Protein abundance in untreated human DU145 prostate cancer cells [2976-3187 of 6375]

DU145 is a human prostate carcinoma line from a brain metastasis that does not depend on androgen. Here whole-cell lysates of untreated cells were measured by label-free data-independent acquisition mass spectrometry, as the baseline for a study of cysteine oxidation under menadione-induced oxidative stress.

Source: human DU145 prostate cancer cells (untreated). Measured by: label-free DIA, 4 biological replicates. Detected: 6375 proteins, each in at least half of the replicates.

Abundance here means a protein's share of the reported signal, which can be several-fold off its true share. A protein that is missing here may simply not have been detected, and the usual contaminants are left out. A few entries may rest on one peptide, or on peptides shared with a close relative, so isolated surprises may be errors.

| gene | protein name | share (ppm) | detected in |
| --- | --- | --- | --- |
| ARHGAP35 | Rho GTPase-activating protein 35 | 33 | 4/4 |
| NFYC | Nuclear transcription factor Y subunit gamma | 33 | 4/4 |
| MRGBP | MRG/MORF4L-binding protein | 33 | 4/4 |
| MIS12 | Protein MIS12 homolog | 33 | 4/4 |
| TOR1B | Torsin-1B | 33 | 4/4 |
| MRPL42 | Large ribosomal subunit protein mL42 | 33 | 4/4 |
| MYL6B | Myosin light chain 6B | 33 | 4/4 |
| RDH13 | Retinol dehydrogenase 13 | 33 | 4/4 |
| NUDT1 | Oxidized purine nucleoside triphosphate hydrolase | 33 | 4/4 |
| TFCP2 | Alpha-globin transcription factor CP2 | 33 | 4/4 |
| KNSTRN | Small kinetochore-associated protein | 33 | 4/4 |
| PRUNE1 | Exopolyphosphatase PRUNE1 | 33 | 4/4 |
| AHCYL2 | Adenosylhomocysteinase 3 | 33 | 4/4 |
| NLE1 | Notchless protein homolog 1 | 33 | 4/4 |
| ATP6V1G1 | V-type proton ATPase subunit G 1 | 33 | 4/4 |
| ALDH6A1 | Methylmalonate-semialdehyde/malonate-semialdehyde dehydrogenase [acylating], mitochondrial | 33 | 4/4 |
| HOMER3 | Homer protein homolog 3 | 33 | 4/4 |
| DAG1 | Dystroglycan 1 | 33 | 4/4 |
| GPD1L | Glycerol-3-phosphate dehydrogenase 1-like protein | 33 | 4/4 |
| MEA1 | Male-enhanced antigen 1 | 33 | 4/4 |
| TUBGCP2 | Gamma-tubulin complex component 2 | 33 | 4/4 |
| SEPTIN8 | Septin-8 | 33 | 4/4 |
| DCAF8 | DDB1- and CUL4-associated factor 8 | 33 | 4/4 |
| DNAJB14 | DnaJ homolog subfamily B member 14 | 33 | 4/4 |
| ASAH1 | Acid ceramidase | 33 | 4/4 |
| ARHGAP29 | Rho GTPase-activating protein 29 | 33 | 4/4 |
| COL4A2 | Collagen alpha-2(IV) chain | 33 | 4/4 |
| GID8 | Glucose-induced degradation protein 8 homolog | 33 | 4/4 |
| IFRD2 | Interferon-related developmental regulator 2 | 33 | 4/4 |
| CTPS2 | CTP synthase 2 | 33 | 4/4 |
| ASCC1 | Activating signal cointegrator 1 complex subunit 1 | 33 | 4/4 |
| ARAP1 | Arf-GAP with Rho-GAP domain, ANK repeat and PH domain-containing protein 1 | 33 | 4/4 |
| TLE5 | TLE family member 5 | 33 | 4/4 |
| LAMC2 | Laminin subunit gamma-2 | 33 | 4/4 |
| NDUFA9 | NADH dehydrogenase [ubiquinone] 1 alpha subcomplex subunit 9, mitochondrial | 33 | 4/4 |
| STRN4 | Striatin-4 | 33 | 4/4 |
| RBBP5 | Retinoblastoma-binding protein 5 | 33 | 4/4 |
| PFKFB3 | 6-phosphofructo-2-kinase/fructose-2,6-bisphosphatase 3 | 33 | 4/4 |
| ASB6 | Ankyrin repeat and SOCS box protein 6 | 33 | 4/4 |
| BABAM2 | BRISC and BRCA1-A complex member 2 | 33 | 4/4 |
| MIX23 | Protein MIX23 | 33 | 4/4 |
| C5orf22 | UPF0489 protein C5orf22 | 33 | 4/4 |
| NF2 | Merlin | 33 | 4/4 |
| CAMK1 | Calcium/calmodulin-dependent protein kinase type 1 | 33 | 4/4 |
| DENND4C | DENN domain-containing protein 4C | 33 | 4/4 |
| TPD52L1 | Tumor protein D53 | 33 | 4/4 |
| TNFAIP2 | Tumor necrosis factor alpha-induced protein 2 | 33 | 4/4 |
| EXOC6 | Exocyst complex component 6 | 32 | 4/4 |
| FADD | FAS-associated death domain protein | 32 | 4/4 |
| MFSD10 | Major facilitator superfamily domain-containing protein 10 | 32 | 4/4 |
| ZFYVE16 | Zinc finger FYVE domain-containing protein 16 | 32 | 4/4 |
| AP1G2 | AP-1 complex subunit gamma-like 2 | 32 | 4/4 |
| PPP3R1 | Calcineurin subunit B type 1 | 32 | 4/4 |
| CCNK | Cyclin-K | 32 | 4/4 |
| TBC1D5 | TBC1 domain family member 5 | 32 | 4/4 |
| QRICH1 | Transcriptional regulator QRICH1 | 32 | 4/4 |
| CALCOCO2 | Calcium-binding and coiled-coil domain-containing protein 2 | 32 | 4/4 |
| ACAD9 | Complex I assembly factor ACAD9, mitochondrial | 32 | 4/4 |
| COCH | Cochlin | 32 | 4/4 |
| NFATC2IP | NFATC2-interacting protein | 32 | 4/4 |
| SLC38A1 | Sodium-coupled neutral amino acid symporter 1 | 32 | 4/4 |
| UBE2D1/UBE2D4 | Ubiquitin-conjugating enzyme E2 D1 | 32 | 4/4 |
| GPR107 | Protein GPR107 | 32 | 4/4 |
| LAMTOR5 | Ragulator complex protein LAMTOR5 | 32 | 4/4 |
| FAH | Fumarylacetoacetase | 32 | 4/4 |
| PTPN2 | Tyrosine-protein phosphatase non-receptor type 2 | 32 | 4/4 |
| MT-ND1 | NADH-ubiquinone oxidoreductase chain 1 | 32 | 4/4 |
| MGST3 | Glutathione S-transferase 3, mitochondrial | 32 | 4/4 |
| AGPAT3 | 1-acyl-sn-glycerol-3-phosphate acyltransferase gamma | 32 | 4/4 |
| ZNF592 | Zinc finger protein 592 | 32 | 4/4 |
| HSD17B12 | Very-long-chain 3-oxoacyl-CoA reductase | 32 | 4/4 |
| ZDHHC5 | Palmitoyltransferase ZDHHC5 | 32 | 4/4 |
| DOCK5 | Dedicator of cytokinesis protein 5 | 32 | 4/4 |
| PIGT | GPI-anchor transamidase component PIGT | 32 | 4/4 |
| STK39 | STE20/SPS1-related proline-alanine-rich protein kinase | 32 | 4/4 |
| SSH3 | Protein phosphatase Slingshot homolog 3 | 32 | 4/4 |
| OTUD6B | Deubiquitinase OTUD6B | 32 | 4/4 |
| ERRFI1 | ERBB receptor feedback inhibitor 1 | 32 | 4/4 |
| COPS7A | COP9 signalosome complex subunit 7a | 32 | 4/4 |
| TRMT6 | tRNA (adenine(58)-N(1))-methyltransferase non-catalytic subunit TRM6 | 32 | 4/4 |
| NFKB1 | Nuclear factor NF-kappa-B p105 subunit | 32 | 4/4 |
| POLR3C | DNA-directed RNA polymerase III subunit RPC3 | 32 | 4/4 |
| ARMC6 | Armadillo repeat-containing protein 6 | 32 | 4/4 |
| MRPL49 | Large ribosomal subunit protein mL49 | 32 | 4/4 |
| PARP4 | Protein mono-ADP-ribosyltransferase PARP4 | 32 | 4/4 |
| PRXL2A | Peroxiredoxin-like 2A | 32 | 4/4 |
| NDUFA3 | NADH dehydrogenase [ubiquinone] 1 alpha subcomplex subunit 3 | 32 | 4/4 |
| FEZ2 | Fasciculation and elongation protein zeta-2 | 32 | 4/4 |
| YRDC | Threonylcarbamoyl-AMP synthase | 32 | 4/4 |
| LNPK | Endoplasmic reticulum junction formation protein lunapark | 32 | 4/4 |
| SNRNP48 | U11/U12 small nuclear ribonucleoprotein 48 kDa protein | 32 | 4/4 |
| PFKM | ATP-dependent 6-phosphofructokinase, muscle type | 32 | 4/4 |
| NCBP3 | Nuclear cap-binding protein subunit 3 | 32 | 4/4 |
| NUDT4 | Diphosphoinositol polyphosphate phosphohydrolase 2 | 32 | 4/4 |
| CIP2A | Protein CIP2A | 32 | 4/4 |
| PDP1 | [Pyruvate dehydrogenase [acetyl-transferring]]-phosphatase 1, mitochondrial | 32 | 4/4 |
| MRPS9 | Small ribosomal subunit protein uS9m | 32 | 4/4 |
| MCRIP1 | Mapk-regulated corepressor-interacting protein 1 | 32 | 4/4 |
| COG5 | Conserved oligomeric Golgi complex subunit 5 | 32 | 4/4 |
| EFL1 | Elongation factor-like GTPase 1 | 32 | 4/4 |
| AFG2A | ATPase family gene 2 protein homolog A | 32 | 4/4 |
| SLC44A1 | Choline transporter-like protein 1 | 31 | 4/4 |
| DHRS4 | Dehydrogenase/reductase SDR family member 4 | 31 | 4/4 |
| TPRKB | EKC/KEOPS complex subunit TPRKB | 31 | 4/4 |
| CLP1 | Polyribonucleotide 5'-hydroxyl-kinase Clp1 | 31 | 4/4 |
| ABCB6 | ATP-binding cassette sub-family B member 6 | 31 | 4/4 |
| CSTF2T | Cleavage stimulation factor subunit 2 tau variant | 31 | 4/4 |
| MIEN1 | Migration and invasion enhancer 1 | 31 | 4/4 |
| NT5C3B | 7-methylguanosine phosphate-specific 5'-nucleotidase | 31 | 4/4 |
| CNTNAP1 | Contactin-associated protein 1 | 31 | 4/4 |
| NDUFAF4 | NADH dehydrogenase [ubiquinone] 1 alpha subcomplex assembly factor 4 | 31 | 4/4 |
| PITHD1 | PITH domain-containing protein 1 | 31 | 4/4 |
| EIF2B4 | Translation initiation factor eIF2B subunit delta | 31 | 4/4 |
| SETD7 | Histone-lysine N-methyltransferase SETD7 | 31 | 4/4 |
| EIF2B3 | Translation initiation factor eIF2B subunit gamma | 31 | 4/4 |
| MYL1 | Myosin light chain 1/3, skeletal muscle isoform | 31 | 4/4 |
| TMEM223 | Transmembrane protein 223 | 31 | 4/4 |
| POFUT2 | GDP-fucose protein O-fucosyltransferase 2 | 31 | 4/4 |
| ZWINT | Outer kinetochore KNL1 complex subunit ZWINT | 31 | 4/4 |
| SLC12A4 | Solute carrier family 12 member 4 | 31 | 4/4 |
| NDUFA12 | NADH dehydrogenase [ubiquinone] 1 alpha subcomplex subunit 12 | 31 | 4/4 |
| MEAF6 | Chromatin modification-related protein MEAF6 | 31 | 4/4 |
| SDF4 | 45 kDa calcium-binding protein | 31 | 4/4 |
| KIFC3 | Kinesin-like protein KIFC3 | 31 | 4/4 |
| EIPR1 | EARP and GARP complex-interacting protein 1 | 31 | 4/4 |
| THOC1 | THO complex subunit 1 | 31 | 4/4 |
| SAMHD1 | Deoxynucleoside triphosphate triphosphohydrolase SAMHD1 | 31 | 4/4 |
| TNPO2 | Transportin-2 | 31 | 4/4 |
| MRPS10 | Small ribosomal subunit protein uS10m | 31 | 4/4 |
| RRP7A | Ribosomal RNA-processing protein 7 homolog A | 31 | 4/4 |
| EIF2B5 | Translation initiation factor eIF2B subunit epsilon | 31 | 4/4 |
| RUSF1 | RUS family member 1 | 31 | 4/4 |
| SUCLG2 | Succinate--CoA ligase [GDP-forming] subunit beta, mitochondrial | 31 | 4/4 |
| PAPSS1 | Bifunctional 3'-phosphoadenosine 5'-phosphosulfate synthase 1 | 31 | 4/4 |
| CREB1 | Cyclic AMP-responsive element-binding protein 1 | 31 | 4/4 |
| SLC20A1 | Sodium-dependent phosphate transporter 1 | 31 | 4/4 |
| SLC6A6 | Sodium- and chloride-dependent taurine transporter | 31 | 4/4 |
| MYO1E | Unconventional myosin-Ie | 31 | 4/4 |
| RALYL | RNA-binding Raly-like protein | 31 | 2/4 |
| LEMD2 | LEM domain-containing protein 2 | 31 | 4/4 |
| RRAS2 | Ras-related protein R-Ras2 | 31 | 4/4 |
| NECTIN2 | Nectin-2 | 31 | 4/4 |
| DPCD | Protein DPCD | 31 | 4/4 |
| SNX4 | Sorting nexin-4 | 31 | 4/4 |
| FOCAD | Focadhesin | 31 | 4/4 |
| GALT | Galactose-1-phosphate uridylyltransferase | 31 | 4/4 |
| MYH14 | Myosin-14 | 31 | 4/4 |
| PC | Pyruvate carboxylase, mitochondrial | 31 | 4/4 |
| ZCCHC9 | Zinc finger CCHC domain-containing protein 9 | 31 | 4/4 |
| HAUS4 | HAUS augmin-like complex subunit 4 | 31 | 4/4 |
| ANAPC1 | Anaphase-promoting complex subunit 1 | 31 | 4/4 |
| WTAP | Pre-mRNA-splicing regulator WTAP | 31 | 4/4 |
| CDC42EP4 | Cdc42 effector protein 4 | 31 | 4/4 |
| STAT2 | Signal transducer and activator of transcription 2 | 31 | 4/4 |
| VPS28 | Vacuolar protein sorting-associated protein 28 homolog | 31 | 4/4 |
| ERCC4 | DNA repair endonuclease XPF | 31 | 4/4 |
| MRPL1 | Large ribosomal subunit protein uL1m | 31 | 4/4 |
| BCR | Breakpoint cluster region protein | 31 | 4/4 |
| MED17 | Mediator of RNA polymerase II transcription subunit 17 | 31 | 4/4 |
| MTX2 | Metaxin-2 | 31 | 4/4 |
| DHX37 | Probable ATP-dependent RNA helicase DHX37 | 31 | 4/4 |
| HOOK3 | Protein Hook homolog 3 | 30 | 4/4 |
| GOLGA2 | Golgin subfamily A member 2 | 30 | 4/4 |
| CTH | Cystathionine gamma-lyase | 30 | 4/4 |
| ZC3H11A | Zinc finger CCCH domain-containing protein 11A | 30 | 4/4 |
| POLDIP3 | Polymerase delta-interacting protein 3 | 30 | 4/4 |
| MAP3K20 | Mitogen-activated protein kinase kinase kinase 20 | 30 | 4/4 |
| NDUFAF3 | NADH dehydrogenase [ubiquinone] 1 alpha subcomplex assembly factor 3 | 30 | 4/4 |
| GLRX | Glutaredoxin-1 | 30 | 4/4 |
| MRPS15 | Small ribosomal subunit protein uS15m | 30 | 4/4 |
| WASH3P/WASH2P | Putative WAS protein family homolog 3 | 30 | 4/4 |
| CMAS | N-acylneuraminate cytidylyltransferase | 30 | 4/4 |
| TBK1 | Serine/threonine-protein kinase TBK1 | 30 | 4/4 |
| TMEM70 | Transmembrane protein 70, mitochondrial | 30 | 4/4 |
| FECH | Ferrochelatase, mitochondrial | 30 | 4/4 |
| BAK1 | Bcl-2 homologous antagonist/killer | 30 | 4/4 |
| IWS1 | Protein IWS1 homolog | 30 | 4/4 |
| PSME4 | Proteasome activator complex subunit 4 | 30 | 4/4 |
| HIF1AN | Hypoxia-inducible factor 1-alpha inhibitor | 30 | 4/4 |
| LAMTOR2 | Ragulator complex protein LAMTOR2 | 30 | 4/4 |
| THUMPD3 | tRNA (guanine(6)-N(2))-methyltransferase THUMP3 | 30 | 4/4 |
| LRRFIP2 | Leucine-rich repeat flightless-interacting protein 2 | 30 | 4/4 |
| PATJ | InaD-like protein | 30 | 4/4 |
| AVL9 | Late secretory pathway protein AVL9 homolog | 30 | 4/4 |
| PPIL4 | Peptidyl-prolyl cis-trans isomerase-like 4 | 30 | 4/4 |
| BUB1B | Mitotic checkpoint serine/threonine-protein kinase BUB1 beta | 30 | 4/4 |
| ZNF598 | E3 ubiquitin-protein ligase ZNF598 | 30 | 4/4 |
| NDUFC2 | NADH dehydrogenase [ubiquinone] 1 subunit C2 | 30 | 4/4 |
| EMP3 | Epithelial membrane protein 3 | 30 | 4/4 |
| GTF3C1 | General transcription factor 3C polypeptide 1 | 30 | 4/4 |
| GEMIN5 | Gem-associated protein 5 | 30 | 4/4 |
| RAPH1 | Ras-associated and pleckstrin homology domains-containing protein 1 | 30 | 4/4 |
| ABCB7 | Iron-sulfur clusters transporter ABCB7, mitochondrial | 30 | 4/4 |
| CHD1 | Chromodomain-helicase-DNA-binding protein 1 | 30 | 4/4 |
| SLC52A2 | Solute carrier family 52, riboflavin transporter, member 2 | 30 | 4/4 |
| F13A1 | Coagulation factor XIII A chain | 30 | 4/4 |
| COG7 | Conserved oligomeric Golgi complex subunit 7 | 30 | 4/4 |
| NGDN | Neuroguidin | 30 | 4/4 |
| LEMD3 | Inner nuclear membrane protein Man1 | 30 | 4/4 |
| HEBP1 | Heme-binding protein 1 | 30 | 4/4 |
| XRCC1 | DNA repair protein XRCC1 | 30 | 4/4 |
| TRIP11 | Thyroid receptor-interacting protein 11 | 30 | 4/4 |
| MRPL2 | Large ribosomal subunit protein uL2m | 30 | 4/4 |
| RABEP1 | Rab GTPase-binding effector protein 1 | 30 | 4/4 |
| DYNC2H1 | Cytoplasmic dynein 2 heavy chain 1 | 30 | 4/4 |
| XRN1 | 5'-3' exoribonuclease 1 | 30 | 4/4 |
| CNOT7 | CCR4-NOT transcription complex subunit 7 | 30 | 4/4 |
| ESS2 | Splicing factor ESS-2 homolog | 30 | 4/4 |
| IRF3 | Interferon regulatory factor 3 | 30 | 4/4 |
| GGA3 | ADP-ribosylation factor-binding protein GGA3 | 30 | 4/4 |
| COMMD7 | COMM domain-containing protein 7 | 30 | 4/4 |
| ZRANB2 | Zinc finger Ran-binding domain-containing protein 2 | 30 | 4/4 |